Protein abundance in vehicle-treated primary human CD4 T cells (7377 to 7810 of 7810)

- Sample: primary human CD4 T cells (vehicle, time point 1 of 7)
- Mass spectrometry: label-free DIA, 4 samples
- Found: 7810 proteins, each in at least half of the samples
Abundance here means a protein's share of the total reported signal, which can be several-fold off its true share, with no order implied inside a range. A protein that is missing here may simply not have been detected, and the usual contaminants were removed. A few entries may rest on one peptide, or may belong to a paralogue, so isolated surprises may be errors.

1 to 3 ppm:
- ABCA7 (Phospholipid-transporting ATPase ABCA7)
- ABHD15 (Protein ABHD15)
- ABHD18 (Protein ABHD18)
- ACAP3 (Arf-GAP with coiled-coil, ANK repeat and PH domain-containing protein 3)
- ADAM9 (Disintegrin and metalloproteinase domain-containing protein 9)
- AFAP1 (Actin filament-associated protein 1)
- AFG1L (AFG1-like ATPase)
- AGAP3 (Arf-GAP with GTPase, ANK repeat and PH domain-containing protein 3)
- AKAP12 (A-kinase anchor protein 12)
- ALKBH1 (Nucleic acid dioxygenase ALKBH1)
- ALPK1 (Alpha-protein kinase 1)
- ANAPC11 (Anaphase-promoting complex subunit 11)
- ANGEL1 (Protein angel homolog 1)
- ANKIB1 (Ankyrin repeat and IBR domain-containing protein 1)
- ANO8 (Anoctamin-8)
- ANPEP (Aminopeptidase N)
- APOL1 (Apolipoprotein L1)
- AREL1 (Apoptosis-resistant E3 ubiquitin protein ligase 1)
- ARHGEF11 (Rho guanine nucleotide exchange factor 11)
- ARHGEF35 (Rho guanine nucleotide exchange factor 35)
- ARL6IP6 (ADP-ribosylation factor-like protein 6-interacting protein 6)
- ARMC7 (Armadillo repeat-containing protein 7)
- ASB8 (Ankyrin repeat and SOCS box protein 8)
- ASB9 (Ankyrin repeat and SOCS box protein 9)
- ASRGL1 (Isoaspartyl peptidase/L-asparaginase)
- ATAT1 (Alpha-tubulin N-acetyltransferase 1)
- ATXN7L3 (Ataxin-7-like protein 3)
- BBC3 (Bcl-2-binding component 3, isoforms 1/2)
- BLZF1 (Golgin-45)
- BNIP3 (BCL2/adenovirus E1B 19 kDa protein-interacting protein 3)
- C18orf21 (UPF0711 protein C18orf21)
- C2CD2L (Phospholipid transfer protein C2CD2L)
- C2CD3 (C2 domain-containing protein 3)
- C2orf42 (Uncharacterized protein C2orf42)
- CAMLG (Guided entry of tail-anchored proteins factor CAMLG)
- CCDC28B (Coiled-coil domain-containing protein 28B)
- CCDC32 (Coiled-coil domain-containing protein 32)
- CCDC71 (Coiled-coil domain-containing protein 71)
- CCDC77 (Coiled-coil domain-containing protein 77)
- CCDC90B (Coiled-coil domain-containing protein 90B, mitochondrial)
- CCHCR1 (Coiled-coil alpha-helical rod protein 1)
- CD86 (T-lymphocyte activation antigen CD86)
- CDK5RAP1 (Mitochondrial tRNA methylthiotransferase CDK5RAP1)
- CDPF1 (Cysteine-rich DPF motif domain-containing protein 1)
- CEP95 (Centrosomal protein of 95 kDa)
- CERK (Ceramide kinase)
- CERS5 (Ceramide synthase 5)
- CHDH (Choline dehydrogenase, mitochondrial)
- CKAP2L (Cytoskeleton-associated protein 2-like)
- CLC (Galectin-10)
- CLIP4 (CAP-Gly domain-containing linker protein 4)
- CMC4 (Cx9C motif-containing protein 4)
- CNEP1R1 (Nuclear envelope phosphatase-regulatory subunit 1)
- CNIH4 (Protein cornichon homolog 4)
- CNNM2 (Metal transporter CNNM2)
- COP1 (E3 ubiquitin-protein ligase COP1)
- COX15 (Heme A synthase COX15)
- COX18 (Cytochrome c oxidase assembly protein COX18, mitochondrial)
- CPEB4 (Cytoplasmic polyadenylation element-binding protein 4)
- CSNK1G3 (Casein kinase I isoform gamma-3)
- CUL7 (Cullin-7)
- CXCR6 (C-X-C chemokine receptor type 6)
- CYP2U1 (Cytochrome P450 2U1)
- DALRD3 (DALR anticodon-binding domain-containing protein 3)
- DCAF15 (DDB1- and CUL4-associated factor 15)
- DCLRE1B (5' exonuclease Apollo)
- DDX11L8 (Putative ATP-dependent DNA helicase DDX11-like protein 8)
- DENND5B (DENN domain-containing protein 5B)
- DHDDS (Dehydrodolichyl diphosphate synthase complex subunit DHDDS)
- DHRS13 (Dehydrogenase/reductase SDR family member 13)
- DISC1 (Disrupted in schizophrenia 1 protein)
- DMXL2 (DmX-like protein 2)
- DNA2 (DNA replication ATP-dependent helicase/nuclease DNA2)
- DONSON (Protein downstream neighbor of Son)
- DPCD (Protein DPCD)
- DPEP2 (Dipeptidase 2)
- DXO (Decapping and exoribonuclease protein)
- DYNLL2 (Dynein light chain 2, cytoplasmic)
- DYRK2 (Dual specificity tyrosine-phosphorylation-regulated kinase 2)
- E2F3 (Transcription factor E2F3)
- E4F1 (Transcription factor E4F1)
- EBAG9 (Receptor-binding cancer antigen expressed on SiSo cells)
- ECHDC3 (Enoyl-CoA hydratase domain-containing protein 3, mitochondrial)
- EDEM1 (ER degradation-enhancing alpha-mannosidase-like protein 1)
- EIF4EBP3 (Eukaryotic translation initiation factor 4E-binding protein 3)
- EOLA2 (Protein EOLA2)
- EOMES (Eomesodermin homolog)
- EPHA4 (Ephrin type-A receptor 4)
- EPN2 (Epsin-2)
- ERAP2 (Endoplasmic reticulum aminopeptidase 2)
- EXO1 (Exonuclease 1)
- EZH1 (Histone-lysine N-methyltransferase EZH1)
- FAAP100 (Fanconi anemia core complex-associated protein 100)
- FAM210B (Protein FAM210B, mitochondrial)
- FAM222B (Protein FAM222B)
- FAM53C (Protein FAM53C)
- FANCB (Fanconi anemia group B protein)
- FANCF (Fanconi anemia group F protein)
- FBLN1 (Fibulin-1)
- FBRSL1 (Fibrosin-1-like protein)
- FBXO21 (F-box only protein 21)
- FBXO44 (F-box only protein 44)
- FBXW9 (F-box/WD repeat-containing protein 9)
- FCHSD2 (F-BAR and double SH3 domains protein 2)
- FIRRM (FIGNL1-interacting regulator of recombination and mitosis)
- FKBP7 (Peptidyl-prolyl cis-trans isomerase FKBP7)
- FOXM1 (Forkhead box protein M1)
- FRMD4B (FERM domain-containing protein 4B)
- FRY (Protein furry homolog)
- GALNT10 (Polypeptide N-acetylgalactosaminyltransferase 10)
- GBP7 (Guanylate-binding protein 7)
- GDPD1 (Lysophospholipase D GDPD1)
- GEMIN8 (Gem-associated protein 8)
- GFI1 (Zinc finger protein Gfi-1)
- GFOD2 (Glucose-fructose oxidoreductase domain-containing protein 2)
- GGCX (Vitamin K-dependent gamma-carboxylase)
- GIMAP2 (GTPase IMAP family member 2)
- GINM1 (Glycoprotein integral membrane protein 1)
- GNB3 (Guanine nucleotide-binding protein G(I)/G(S)/G(T) subunit beta-3)
- GNPTAB (N-acetylglucosamine-1-phosphotransferase subunits alpha/beta)
- GORAB (RAB6-interacting golgin)
- GPAM (Glycerol-3-phosphate acyltransferase 1, mitochondrial)
- GPX3 (Glutathione peroxidase 3)
- GZF1 (GDNF-inducible zinc finger protein 1)
- H3-3A (Histone H3.3)
- HDAC5 (Histone deacetylase 5)
- HEXIM2 (Protein HEXIM2)
- HMGXB3 (HMG domain-containing protein 3)
- IDNK (Probable gluconokinase)
- IL17RB (Interleukin-17 receptor B)
- INO80D (INO80 complex subunit D)
- ITFG1 (T-cell immunomodulatory protein)
- ITGA2 (Integrin alpha-2)
- ITGB3 (Integrin beta-3)
- JAM3 (Junctional adhesion molecule C)
- JRK (Jerky protein homolog)
- KATNBL1 (KATNB1-like protein 1)
- KCNN4 (Intermediate conductance calcium-activated potassium channel protein 4)
- KCTD17 (BTB/POZ domain-containing protein KCTD17)
- KIAA0586 (Protein TALPID3)
- KLF6 (Krueppel-like factor 6)
- KLHL12 (Kelch-like protein 12)
- KLHL20 (Kelch-like protein 20)
- KMT5C (Histone-lysine N-methyltransferase KMT5C)
- LARP1B (La-related protein 1B)
- LEPROT (Leptin receptor gene-related protein)
- LPAR2 (Lysophosphatidic acid receptor 2)
- LRRC1 (Leucine-rich repeat-containing protein 1)
- MACROH2A2 (Core histone macro-H2A.2)
- MAP3K6 (Mitogen-activated protein kinase kinase kinase 6)
- MAPKAPK5 (MAP kinase-activated protein kinase 5)
- MARCHF6 (E3 ubiquitin-protein ligase MARCHF6)
- MATK (Megakaryocyte-associated tyrosine-protein kinase)
- MCUR1 (Mitochondrial calcium uniporter regulator 1)
- MED31 (Mediator of RNA polymerase II transcription subunit 31)
- MED9 (Mediator of RNA polymerase II transcription subunit 9)
- MEGF9 (Multiple epidermal growth factor-like domains protein 9)
- METTL25 (Probable methyltransferase-like protein 25)
- MEX3C (RNA-binding E3 ubiquitin-protein ligase MEX3C)
- MFAP3 (Microfibril-associated glycoprotein 3)
- MGAT5 (Alpha-1,6-mannosylglycoprotein 6-beta-N-acetylglucosaminyltransferase A)
- MID1IP1 (Mid1-interacting protein 1)
- MIGA1 (Mitoguardin 1)
- MINDY3 (Ubiquitin carboxyl-terminal hydrolase MINDY-3)
- MLXIP (MLX-interacting protein)
- MPPE1 (Metallophosphoesterase 1)
- MPZL2 (Myelin protein zero-like protein 2)
- MRFAP1L2 (MORF4 family associated protein 1 like 2)
- MRNIP (MRN complex-interacting protein)
- MRPL42 (Large ribosomal subunit protein mL42)
- MT3 (Metallothionein-3)
- MTBP (Mdm2-binding protein)
- MTHFSD (Methenyltetrahydrofolate synthase domain-containing protein)
- MTIF3 (Translation initiation factor IF-3, mitochondrial)
- MTRFR (Mitochondrial translation release factor in rescue)
- MYC (Myc proto-oncogene protein)
- MYO1D (Unconventional myosin-Id)
- NCKAP1 (Nck-associated protein 1)
- NDST2 (Bifunctional heparan sulfate N-deacetylase/N-sulfotransferase 2)
- NDUFV3 (NADH dehydrogenase [ubiquinone] flavoprotein 3, mitochondrial)
- NFIL3 (Nuclear factor interleukin-3-regulated protein)
- NOL4L (Nucleolar protein 4-like)
- NOTCH2NLB/NOTCH2NLC/NOTCH2NLA (Notch homolog 2 N-terminal-like protein B)
- NRP2 (Neuropilin-2)
- NUFIP1 (FMR1-interacting protein NUFIP1)
- OCRL (Inositol polyphosphate 5-phosphatase OCRL)
- OGFOD2 (2-oxoglutarate and iron-dependent oxygenase domain-containing protein 2)
- OMA1 (Metalloendopeptidase OMA1, mitochondrial)
- OTUB2 (Ubiquitin thioesterase OTUB2)
- PALS1 (Protein PALS1)
- PARP15 (Protein mono-ADP-ribosyltransferase PARP15)
- PCNX1 (Pecanex-like protein 1)
- PCNX3 (Pecanex-like protein 3)
- PDZD11 (PDZ domain-containing protein 11)
- PEAK1 (Inactive tyrosine-protein kinase PEAK1)
- PEX26 (Peroxisome assembly protein 26)
- PGPEP1 (Pyroglutamyl-peptidase 1)
- PICK1 (PRKCA-binding protein)
- PIK3AP1 (Phosphoinositide 3-kinase adapter protein 1)
- PIP4P2 (Type 2 phosphatidylinositol 4,5-bisphosphate 4-phosphatase)
- PLAAT4 (Phospholipase A and acyltransferase 4)
- PLAGL2 (Zinc finger protein PLAGL2)
- PLCL1 (Inactive phospholipase C-like protein 1)
- PLD2 (Phospholipase D2)
- PLEK (Pleckstrin)
- PLEKHA5 (Pleckstrin homology domain-containing family A member 5)
- PLEKHG4 (Puratrophin-1)
- PLXNA4 (Plexin-A4)
- PLXNB2 (Plexin-B2)
- POC5 (Centrosomal protein POC5)
- POMK (Protein O-mannose kinase)
- PPP1R13B (Apoptosis-stimulating of p53 protein 1)
- PRDM15 (PR domain zinc finger protein 15)
- PRKAB2 (5'-AMP-activated protein kinase subunit beta-2)
- PRKRIP1 (PRKR-interacting protein 1)
- PTOV1 (Prostate tumor-overexpressed gene 1 protein)
- RAB12 (Ras-related protein Rab-12)
- RAB40C (Ras-related protein Rab-40C)
- RC3H2 (Roquin-2)
- RCBTB2 (RCC1 and BTB domain-containing protein 2)
- RECK (Reversion-inducing cysteine-rich protein with Kazal motifs)
- REEP3 (Receptor expression-enhancing protein 3)
- RETREG2 (Reticulophagy regulator 2)
- RFFL (E3 ubiquitin-protein ligase rififylin)
- RHBDD1 (Rhomboid-related protein 4)
- RILP (Rab-interacting lysosomal protein)
- RLIM (E3 ubiquitin-protein ligase RLIM)
- RMDN2 (Regulator of microtubule dynamics protein 2)
- RNF168 (E3 ubiquitin-protein ligase RNF168)
- RNF216 (E3 ubiquitin-protein ligase RNF216)
- RNF4 (E3 ubiquitin-protein ligase RNF4)
- RUBCN (Run domain Beclin-1-interacting and cysteine-rich domain-containing protein)
- RUNDC1 (RUN domain-containing protein 1)
- SAMD4B (Protein Smaug homolog 2)
- SASS6 (Spindle assembly abnormal protein 6 homolog)
- SCML4 (Sex comb on midleg-like protein 4)
- SDCCAG8 (Serologically defined colon cancer antigen 8)
- SDHAF4 (Succinate dehydrogenase assembly factor 4, mitochondrial)
- SDK2 (Protein sidekick-2)
- SENP8 (Sentrin-specific protease 8)
- SESN1 (Sestrin-1)
- SFMBT1 (Scm-like with four MBT domains protein 1)
- SFR1 (Swi5-dependent recombination DNA repair protein 1 homolog)
- SGK3 (Serine/threonine-protein kinase Sgk3)
- SH3PXD2A (SH3 and PX domain-containing protein 2A)
- SIK2 (Serine/threonine-protein kinase SIK2)
- SKP2 (S-phase kinase-associated protein 2)
- SLC25A15 (Mitochondrial ornithine transporter 1)
- SLC25A36 (Solute carrier family 25 member 36)
- SLC39A14 (Metal cation symporter ZIP14)
- SLC9A1 (Sodium/hydrogen exchanger 1)
- SLX4 (Structure-specific endonuclease subunit SLX4)
- SLX4IP (Protein SLX4IP)
- SMIM11 (Small integral membrane protein 11)
- SMIM19 (Small integral membrane protein 19)
- SMIM26 (Small integral membrane protein 26)
- SMUG1 (Single-strand selective monofunctional uracil DNA glycosylase)
- SNCA (Alpha-synuclein)
- SNX10 (Sorting nexin-10)
- SOCS2 (Suppressor of cytokine signaling 2)
- SPATA33 (Spermatogenesis-associated protein 33)
- SS18L1 (Calcium-responsive transactivator)
- SSH1 (Protein phosphatase Slingshot homolog 1)
- STRIP2 (Striatin-interacting protein 2)
- SUPT7L (STAGA complex 65 subunit gamma)
- SVBP (Small vasohibin-binding protein)
- SYVN1 (E3 ubiquitin-protein ligase synoviolin)
- TAF11 (Transcription initiation factor TFIID subunit 11)
- TAF4B (Transcription initiation factor TFIID subunit 4B)
- TAGAP (T-cell activation Rho GTPase-activating protein)
- TAGLN3 (Transgelin-3)
- TBC1D14 (TBC1 domain family member 14)
- TBC1D31 (TBC1 domain family member 31)
- TCP11L2 (T-complex protein 11-like protein 2)
- TEDC1 (Tubulin epsilon and delta complex protein 1)
- TESPA1 (Protein TESPA1)
- TIMM17A (Mitochondrial import inner membrane translocase subunit Tim17-A)
- TLK1 (Serine/threonine-protein kinase tousled-like 1)
- TLNRD1 (Talin rod domain-containing protein 1)
- TM7SF3 (Transmembrane 7 superfamily member 3)
- TMCC1 (Transmembrane and coiled-coil domains protein 1)
- TMCO6 (Transmembrane and coiled-coil domain-containing protein 6)
- TMEM143 (Transmembrane protein 143)
- TMEM219 (Insulin-like growth factor-binding protein 3 receptor)
- TMEM87B (Transmembrane protein 87B)
- TMT1A (Thiol S-methyltransferase TMT1A)
- TMUB2 (Transmembrane and ubiquitin-like domain-containing protein 2)
- TNRC18 (Trinucleotide repeat-containing gene 18 protein)
- TNRC6C (Trinucleotide repeat-containing gene 6C protein)
- TNS1 (Tensin-1)
- TOB2 (Protein Tob2)
- TPCN1 (Two pore channel protein 1)
- TPST2 (Protein-tyrosine sulfotransferase 2)
- TRAF3IP2 (E3 ubiquitin ligase TRAF3IP2)
- TRAF7 (E3 ubiquitin-protein ligase TRAF7)
- TRAV12-1 (T cell receptor alpha variable 12-1)
- TRAV6 (T cell receptor alpha variable 6)
- TRBV12-4/TRBV12-3 (T cell receptor beta variable 12-4)
- TRBV5-1 (T cell receptor beta variable 5-1)
- TRIM16 (Tripartite motif-containing protein 16)
- TRIM68 (E3 ubiquitin-protein ligase TRIM68)
- TRMT44 (Probable tRNA (uracil-O(2)-)-methyltransferase)
- TROAP (Tastin)
- TRUB2 (Pseudouridylate synthase TRUB2, mitochondrial)
- TSC22D1 (TSC22 domain family protein 1)
- TSPYL2 (Testis-specific Y-encoded-like protein 2)
- TTC12 (Tetratricopeptide repeat protein 12)
- TTL (Tubulin--tyrosine ligase)
- TXNDC16 (Thioredoxin domain-containing protein 16)
- UBN2 (Ubinuclein-2)
- UBXN2A (UBX domain-containing protein 2A)
- UBXN2B (UBX domain-containing protein 2B)
- UBXN8 (UBX domain-containing protein 8)
- UMAD1 (UBAP1-MVB12-associated (UMA)-domain containing protein 1)
- USP35 (Ubiquitin carboxyl-terminal hydrolase 35)
- WDFY2 (WD repeat and FYVE domain-containing protein 2)
- ZBED5 (Zinc finger BED domain-containing protein 5)
- ZBTB14 (Zinc finger and BTB domain-containing protein 14)
- ZBTB17 (Zinc finger and BTB domain-containing protein 17)
- ZBTB25 (Zinc finger and BTB domain-containing protein 25)
- ZC4H2 (Zinc finger C4H2 domain-containing protein)
- ZCCHC10 (Zinc finger CCHC domain-containing protein 10)
- ZCCHC7 (Zinc finger CCHC domain-containing protein 7)
- ZDHHC20 (Palmitoyltransferase ZDHHC20)
- ZFP36L1 (mRNA decay activator protein ZFP36L1)
- ZFPM1 (Zinc finger protein ZFPM1)
- ZFYVE16 (Zinc finger FYVE domain-containing protein 16)
- ZMAT5 (Zinc finger matrin-type protein 5)
- ZNF121 (Zinc finger protein 121)
- ZNF227 (Zinc finger protein 227)
- ZNF275 (Zinc finger protein 275)
- ZNF324 (Zinc finger protein 324A)
- ZNF408 (Zinc finger protein 408)
- ZNF417 (Zinc finger protein 417)
- ZNF445 (Zinc finger protein 445)
- ZNF460 (Zinc finger protein 460)
- ZNF76 (Zinc finger protein 76)
- ZNF761 (Zinc finger protein 761)
- ZNF770 (Zinc finger protein 770)
- ZNF780A (Zinc finger protein 780A)
- ZSCAN26 (Zinc finger and SCAN domain-containing protein 26)
- ZZZ3 (ZZ-type zinc finger-containing protein 3)

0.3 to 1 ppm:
- ADGRG1 (Adhesion G-protein coupled receptor G1)
- ADPRM (Manganese-dependent ADP-ribose/CDP-alcohol diphosphatase)
- ANKRD22 (Ankyrin repeat domain-containing protein 22)
- ANO9 (Anoctamin-9)
- ANXA10 (Annexin A10)
- APPBP2 (Amyloid protein-binding protein 2)
- ARHGAP12 (Rho GTPase-activating protein 12)
- ARHGAP21 (Rho GTPase-activating protein 21)
- ARL5A (ADP-ribosylation factor-like protein 5A)
- BCDIN3D (RNA 5'-monophosphate methyltransferase)
- C6orf89 (Bombesin receptor-activated protein C6orf89)
- CACNB3 (Voltage-dependent L-type calcium channel subunit beta-3)
- CBFA2T2 (Protein CBFA2T2)
- CBX7 (Chromobox protein homolog 7)
- CEACAM21 (Cell adhesion molecule CEACAM21)
- CFLAR (CASP8 and FADD-like apoptosis regulator)
- CHST12 (Carbohydrate sulfotransferase 12)
- CLU (Clusterin)
- CRABP2 (Cellular retinoic acid-binding protein 2)
- CREBRF (CREB3 regulatory factor)
- DAZAP2 (DAZ-associated protein 2)
- DTD2 (D-aminoacyl-tRNA deacylase 2)
- DYNLT2B (Dynein light chain Tctex-type protein 2B)
- EDRF1 (Erythroid differentiation-related factor 1)
- ERO1B (ERO1-like protein beta)
- ESCO1 (N-acetyltransferase ESCO1)
- ESRRA (Steroid hormone receptor ERR1)
- FBXL4 (F-box/LRR-repeat protein 4)
- FBXW7 (F-box/WD repeat-containing protein 7)
- FRAT1 (Proto-oncogene FRAT1)
- GABPB2 (GA-binding protein subunit beta-2)
- GPATCH2 (G patch domain-containing protein 2)
- H2AC20/H2AC18 (Histone H2A type 2-C)
- H3-7 (Histone H3-7)
- H3C1 (Histone H3.1)
- HTD2 (Hydroxyacyl-thioester dehydratase type 2, mitochondrial)
- HYCC2 (Hyccin 2)
- IFIT2 (Interferon-induced protein with tetratricopeptide repeats 2)
- ING2 (Inhibitor of growth protein 2)
- ITGA2B (Integrin alpha-IIb)
- JAG2 (Protein jagged-2)
- KDM7A (Lysine-specific demethylase 7A)
- LIF (Leukemia inhibitory factor)
- MARK4 (MAP/microtubule affinity-regulating kinase 4)
- MFSD14B (Hippocampus abundant transcript-like protein 1)
- NEFL (Neurofilament light polypeptide)
- NINJ1 (Ninjurin-1)
- OR1M1 (Olfactory receptor 1M1)
- P2RY11 (P2Y purinoceptor 11)
- PDCD1LG2 (Programmed cell death 1 ligand 2)
- PDK2 ([Pyruvate dehydrogenase (acetyl-transferring)] kinase isozyme 2, mitochondrial)
- PET117 (Protein PET117 homolog, mitochondrial)
- PEX12 (Peroxisome assembly protein 12)
- PIM2 (Serine/threonine-protein kinase pim-2)
- PKN3 (Serine/threonine-protein kinase N3)
- PTGDR2 (Prostaglandin D2 receptor 2)
- RAD54B (DNA repair and recombination protein RAD54B)
- RGN (Regucalcin)
- RNLS (Renalase)
- RSAD2 (S-adenosylmethionine-dependent nucleotide dehydratase RSAD2)
- SAYSD1 (SAYSvFN domain-containing protein 1)
- SECISBP2 (Selenocysteine insertion sequence-binding protein 2)
- SEL1L3 (Protein sel-1 homolog 3)
- SETD9 (SET domain-containing protein 9)
- SLC30A6 (Zinc transporter 6)
- SLC35C2 (Solute carrier family 35 member C2)
- SLC36A4 (Neutral amino acid uniporter 4)
- SLC66A2 (Solute carrier family 66 member 2)
- SLC9A9 (Sodium/hydrogen exchanger 9)
- SPRING1 (SREBP regulating gene protein)
- TAF13 (Transcription initiation factor TFIID subunit 13)
- TCTN3 (Tectonic-3)
- TM2D2 (TM2 domain-containing protein 2)
- TMEM101 (Transmembrane protein 101)
- TMTC3 (Protein O-mannosyl-transferase TMTC3)
- TRAF3IP1 (TRAF3-interacting protein 1)
- TRIO (Triple functional domain protein)
- TRPM7 (Transient receptor potential cation channel subfamily M member 7)
- TTC3 (E3 ubiquitin-protein ligase TTC3)
- UBE3D (E3 ubiquitin-protein ligase E3D)
- ZFYVE27 (Protrudin)
- ZNF316 (Zinc finger protein 316)
- ZNF597 (Zinc finger protein 597)

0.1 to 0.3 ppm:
- ADCY3 (Adenylate cyclase type 3)
- BRF2 (Transcription factor IIIB 50 kDa subunit)
- CCDC181 (Coiled-coil domain-containing protein 181)
- DOCK7 (Dedicator of cytokinesis protein 7)
- MUL1 (Mitochondrial ubiquitin ligase activator of NFKB 1)
- NECTIN3 (Nectin-3)
- SLC36A1 (Proton-coupled amino acid transporter 1)
- TCEAL1 (Transcription elongation factor A protein-like 1)

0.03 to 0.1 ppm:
- P0DOX7 (Immunoglobulin kappa light chain)